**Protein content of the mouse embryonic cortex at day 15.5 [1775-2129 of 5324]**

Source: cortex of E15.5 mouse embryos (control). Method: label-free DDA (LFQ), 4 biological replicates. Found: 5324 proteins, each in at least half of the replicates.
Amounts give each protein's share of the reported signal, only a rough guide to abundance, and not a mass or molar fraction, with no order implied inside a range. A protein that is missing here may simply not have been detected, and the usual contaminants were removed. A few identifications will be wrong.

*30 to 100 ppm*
• Aacs [Q9D2R0]
• Abhd12 [Q99LR1]
• Abi1 [Q8CBW3]
• Abi2 [P62484]
• Acaa2 [Q8BWT1]
• Acads [Q07417]
• Acin1 [Q9JIX8]
• Acox1 [Q9R0H0]
• Acy1 [Q99JW2]
• Agrn [A2ASQ1]
• Ak3 [Q9WTP7]
• Ak4 [Q9WUR9]
• Aldh5a1 [Q8BWF0]
• Amer2 [Q8CCJ4]
• Amfr [Q9R049]
• Anapc1 [P53995]
• Ank2 [Q8C8R3]
• Anxa2 [P07356]
• Anxa6 [P14824]
• Ap1m1 [P35585]
• Arf6 [P62331]
• Arfgap1 [Q9EPJ9]
• Arhgap35 [Q91YM2]
• Arih1 [Q9Z1K5]
• Armc1 [Q9D7A8]
• Asf1a [Q9CQE6]
• Ash2l [Q91X20]
• Atad1 [Q9D5T0]
• Atm [Q62388]
• Atp1b2 [P14231]
• Atp6v1c1 [Q9Z1G3]
• Atp6v1d [P57746]
• Atp6v1g1 [Q9CR51]
• Atxn2 [O70305]
• Babam1 [Q3UI43]
• Bckdhb [Q6P3A8]
• Bod1l [E9Q6J5]
• Bola1 [Q9D8S9]
• Bpgm [P15327]
• Bphl [Q8R164]
• Bpnt1 [Q9Z0S1]
• Brd3 [Q8K2F0]
• Brix1 [Q9DCA5]
• Cab39 [Q06138]
• Cadm3 [Q99N28]
• Cadps [Q80TJ1]
• Camk2g [Q923T9]
• Cap2 [Q9CYT6]
• Ccdc12 [Q8R344]
• Ccdc124 [Q9D8X2]
• Ccdc50 [Q810U5]
• Ccdc88a [Q5SNZ0]
• Cd200 [O54901]
• Cdc23 [Q8BGZ4]
• Cdk4 [P30285]
• Cetn2 [Q9R1K9]
• Chd3 [B1AR17]
• Cherp [Q8CGZ0]
• Chl1 [P70232]
• Chn1 [Q91V57]
• Cirbp [P60824]
• Cnot1 [Q6ZQ08]
• Cnot2 [Q8C5L3]
• Cntfr [O88507]
• Commd6 [Q3V4B5]
• Cops6 [O88545]
• Cops7a [Q9CZ04]
• Csnk2a2 [O54833]
• Csrp1 [P97315]
• Ctcf [Q61164]
• Cul2 [Q9D4H8]
• Cul3 [Q9JLV5]
• Dbt [P53395]
• Dchs1 [E9PVD3]
• Dctn3 [Q9Z0Y1]
• Ddx23 [D3Z0M9]
• Ddx3y [Q62095]
• Diablo [Q9JIQ3]
• Dis3l2 [Q8CI75]
• Dnmt1 [P13864]
• Dph6 [Q9CQ28]
• Dpp8 [Q80YA7]
• Dpp9 [Q8BVG4]
• Dus3l [Q91XI1]
• Efcab3 [A0A1D5RLM8]
• Elp2 [Q91WG4]
• Emc8 [O70378]
• Epha4 [Q03137]
• Erc1 [Q99MI1]
• Evl [P70429]
• Exoc6b [A6H5Z3]
• Fam107b [Q3TGF2]
• FAM120A [Q6A0A9]
• Fam136a [Q9CR98]
• Fat4 [Q2PZL6]
• Fbln1 [Q08879]
• Fip1l1 [Q9D824]
• Fsd1l [Q8BYN5]
• Gab1 [Q9QYY0]
• Gga1 [Q8R0H9]
• Gipc1 [Q9Z0G0]
• Gls [D3Z7P3]
• Glul [P15105]
• Glyr1 [Q922P9]
• Gm2a [Q60648]
• Golga2 [Q921M4]
• Golga5 [Q9QYE6]
• Golgb1 [E9PVZ8]
• Golm2 [Q6P2L7]
• Golph3 [Q9CRA5]
• Gpc2 [Q8BKV1]
• Gpc4 [P51655]
• Gphn [Q8BUV3]
• Gprin1 [Q3UNH4]
• Grik3 [B1AS29]
• Gsto1 [O09131]
• Gtf2a1 [Q99PM3]
• Gtf2b [P62915]
• Gtf2e2 [Q9D902]
• H2ax [P27661]
• Hectd3 [Q3U487]
• Hgh1 [Q8C3I8]
• Hibch [Q8QZS1]
• Hint2 [Q9D0S9]
• Hnrnph3 [D3Z3N4]
• Hnrnpul2 [Q00PI9]
• Hook3 [Q8BUK6]
• Hspa12a [Q8K0U4]
• Hspa13 [Q8BM72]
• Hspa14 [Q99M31]
• Hspa4l [P48722]
• Ide [Q9JHR7]
• Ift22 [Q9DAI2]
• Igsf3 [Q6ZQA6]
• Inpp1 [P49442]
• Itgb6 [Q9Z0T9]
• Kcmf1 [Q80UY2]
• Kif1a [P33173]
• Kif3a [P28741]
• Lamtor5 [Q9D1L9]
• Lancl2 [Q9JJK2]
• Larp7 [Q05CL8]
• Ldb1 [P70662]
• Lima1 [Q9ERG0]
• Lix1l [Q8BQ89]
• Lman2 [Q9DBH5]
• Lmnb2 [P21619]
• Lrrc4b [P0C192]
• Lsm1 [Q8VC85]
• Lsm2 [O35900]
• Luc7l3 [Q5SUF2]
• Lztfl1 [Q9JHQ5]
• Macroh2a1 [Q9QZQ8]
• Maged2 [Q9ER67]
• Map1a [Q9QYR6]
• Mapk8 [Q91Y86]
• Mavs [Q8VCF0]
• Maz [P56671]
• Mccc2 [Q3ULD5]
• Mdn1 [A2ANY6]
• Me2 [Q99KE1]
• Memo1 [Q91VH6]
• Mex3a [G3UYU0]
• Micos13 [Q8R404]
• Mix23 [Q8R3Q6]
• Mlec [Q6ZQI3]
• Mocs3 [A2BDX3]
• Mpped1 [Q91ZG2]
• Msh6 [P54276]
• Msi2 [Q920Q6]
• Msto1 [Q2YDW2]
• Mta1 [Q8K4B0]
• Mydgf [Q9CPT4]
• Natd1 [Q9DBW3]
• Nbdy [A0A0N4SUI7]
• Ndufa12 [Q7TMF3]
• Ndufb6 [Q3UIU2]
• Ndufs7 [Q9DC70]
• Ndufs8 [Q8K3J1]
• Nfatc2ip [O09130]
• Nfyc [P70353]
• Niban2 [Q8R1F1]
• Nif3l1 [Q9EQ80]
• Nop56 [Q9D6Z1]
• Nras [P08556]
• Nsf [P46460]
• Nsrp1 [Q5NCR9]
• Ntm [Q99PJ0]
• Nubp2 [Q9R061]
• Nucks1 [Q80XU3]
• Nudcd2 [Q9CQ48]
• Nudt2 [P56380]
• Nup188 [Q6ZQH8]
• Nup205 [A0A0J9YUD5]
• Nup214 [Q80U93]
• Nup98 [Q6PFD9]
• Ociad1 [Q9CRD0]
• Opa1 [P58281]
• Oxsr1 [Q6P9R2]
• Pabpc4 [Q6PHQ9]
• Palld [Q9ET54]
• Palmd [Q9JHU2]
• Pals1 [Q9JLB2]
• Pcbp4 [P57724]
• Pccb [Q99MN9]
• Pdcl3 [Q8BVF2]
• Pde1b [Q01065]
• Pds5a [Q6A026]
• Pgrmc2 [Q80UU9]
• Phf5a [P83870]
• Pip4k2b [Q80XI4]
• Pitpnc1 [Q8K4R4]
• Plekha7 [Q3UIL6]
• Plgrkt [Q9D3P8]
• Plppr3 [Q7TPB0]
• Plrg1 [Q922V4]
• Pmm2 [Q9Z2M7]
• Pnp [P23492]
• Podxl2 [Q8CAE9]
• Pold1 [P52431]
• Poldip3 [Q8BG81]
• Polr2j [O08740]
• Ppm1f [Q8CGA0]
• Ppp1r11 [Q8K1L5]
• Ppp2cb [P62715]
• Ppp4c [P97470]
• Ppp4r3a [Q6P2K6]
• Ppp5c [Q60676]
• Preb [Q9WUQ2]
• Prepl [Q8C167]
• Prkci [Q62074]
• Prpf3 [Q922U1]
• Prpf4 [Q9DAW6]
• Prps2 [Q9CS42]
• Prpsap1 [Q9D0M1]
• Prune1 [Q8BIW1]
• Psme3ip1 [Q91WE2]
• Psmf1 [Q8BHL8]
• Psmg2 [Q9EST4]
• Psmg3 [Q9CZH3]
• Psph [Q99LS3]
• Ptk7 [Q8BKG3]
• Ptp4a2 [O70274]
• Ptprf [A2A8L5]
• Ptprs [B0V2N1]
• Pum1 [Q80U78]
• Pus10 [Q9D3U0]
• Q91V76 (Ester hydrolase C11orf54 homolog)
• Q922M7 (Ashwin)
• Rab21 [P35282]
• Rab35 [Q6PHN9]
• Rab39a [Q8BHD0]
• Rab3c [P62823]
• Rab8b [P61028]
• Rad23a [P54726]
• Rasa1 [E9PYG6]
• Rbm10 [Q99KG3]
• Rbsn [Q80Y56]
• Rcbtb2 [Q99LJ7]
• Rcor2 [Q8C796]
• Reep3 [Q99KK1]
• Reep5 [Q60870]
• Ric8a [Q3TIR3]
• Rnaseh2b [Q80ZV0]
• Rnaseh2c [Q9CQ18]
• Rnh1 [Q91VI7]
• Rpe [Q8VEE0]
• Rps29 [P62274]
• Rps6ka5 [Q8C050]
• Rps6kb1 [Q8BSK8]
• Rsu1 [Q01730]
• Sart3 [Q9JLI8]
• Scfd1 [Q8BRF7]
• Scrn2 [Q8VCA8]
• Sec24b [Q80ZX0]
• Sec24c [A0A286YDI8]
• Septin6 [Q9R1T4]
• Serpini1 [O35684]
• Sfr1 [Q8BP27]
• Sfrp1 [Q8C4U3]
• Sgpl1 [Q8R0X7]
• Sh3gl2 [Q62420]
• Sh3glb1 [Q9JK48]
• Shtn1 [Q8K2Q9]
• Skic2 [Q6NZR5]
• Skic8 [Q9ERF3]
• Skt [A2AQ25]
• Slain2 [Q8CI08]
• Slc25a1 [Q8JZU2]
• Slc7a1 [Q09143]
• Smad1 [P70340]
• Smad4 [P97471]
• Smarcc1 [P97496]
• Smc3 [Q9CW03]
• Smchd1 [Q6P5D8]
• Snx2 [Q9CWK8]
• Sorbs2 [Q3UTJ2]
• Srgap3 [Q812A2]
• Srpra [Q9DBG7]
• Srprb [P47758]
• Ssbp3/Ssbp2 [Q9D032]
• Stk39 [Q9Z1W9]
• Strbp [Q91WM1]
• Strip1 [Q8C079]
• Swi5 [Q8K3D3]
• Taco1 [Q8K0Z7]
• Taf15 [Q8BQ46]
• Tax1bp3 [Q9DBG9]
• Tbc1d10b [Q8BHL3]
• Tbc1d13 [Q8R3D1]
• Tbl2 [Q9R099]
• Tdg [P56581]
• Tdp1 [Q8BJ37]
• Thrap3 [Q569Z6]
• Thumpd1 [Q99J36]
• Timm8a1 [Q9WVA2]
• Tjp1 [P39447]
• Tkfc [Q8VC30]
• Tmco1 [Q921L3]
• Tmed9 [Q99KF1]
• Tmem11 [Q8BK08]
• Tomm40 [Q9QYA2]
• Tomm5 [B1AXP6]
• Tp53bp1 [P70399]
• Tpp1 [O89023]
• Trap1 [Q9CQN1]
• Trappc5 [Q9CQA1]
• Trir [Q9D735]
• Tst [P52196]
• Ttc9c [Q810A3]
• Ttn [A2ASS6]
• Twf2 [Q9Z0P5]
• Txlna [Q6PAM1]
• U2surp [Q6NV83]
• Uba6 [Q8C7R4]
• Ube2h [P62257]
• Ube2r2 [Q6ZWZ2]
• Ubl5 [Q9EPV8]
• Uchl5 [Q9WUP7]
• Ugp2 [Q91ZJ5]
• Usp15 [Q8R5H1]
• Vipas39 [Q8BGQ1]
• Wdr18 [Q4VBE8]
• Wdr48 [Q8BH57]
• Xpo7 [Q9EPK7]
• Xrcc6 [P23475]
• Yipf5 [Q9EQQ2]
• Ykt6 [Q9CQW1]
• Ythdf1 [P59326]
• Zc2hc1a [Q8BJH1]
• Zcchc8 [Q9CYA6]
• Zfp14/Zfp82 [P10755]
• Zmiz1 [Q6P1E1]
• Znf462 [B1AWL2]
• Zw10 [O54692]